**frr, Ribosome-recycling factor, Proteus mirabilis**

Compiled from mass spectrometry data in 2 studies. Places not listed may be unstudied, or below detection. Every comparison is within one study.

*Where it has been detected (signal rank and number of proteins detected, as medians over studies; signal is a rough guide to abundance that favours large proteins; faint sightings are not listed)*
• biofilm (Proteus mirabilis with Escherichia coli): no. 120 of 5300 (1 study)
• biofilm (Proteus mirabilis with Escherichia coli with Enterococcus faecalis): no. 140 of 5700 (1 study)
• biofilm (Proteus mirabilis with Enterococcus faecalis): no. 170 of 5000 (1 study)
• cultured cells: no. 170 of 1700 (1 study)